**Pseudomonas aeruginosa PA14_63100 D-lactate dehydrogenase (cytochrome)**

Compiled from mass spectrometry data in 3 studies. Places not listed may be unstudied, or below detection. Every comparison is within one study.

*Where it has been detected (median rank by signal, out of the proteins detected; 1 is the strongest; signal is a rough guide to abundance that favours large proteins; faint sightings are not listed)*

* pellicle biofilm — #980 of 1800 (1 study)

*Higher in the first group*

* Pseudomonas aeruginosa PA14 liquid cultures | 3 h vs 1 h of growth | 2.2x (n=4)

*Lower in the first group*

* Pseudomonas aeruginosa UCBPP-PA14 cells in MOPS minimal medium | nutrient-replete growth vs 48 h nitrogen starvation | 2.2x (n=4)
* Pseudomonas aeruginosa PA14 liquid cultures | 6 h vs 1 h of growth | 1.6x (n=4)
* Pseudomonas aeruginosa PA14 liquid cultures | 10 h vs 1 h of growth | 1.7x (n=4)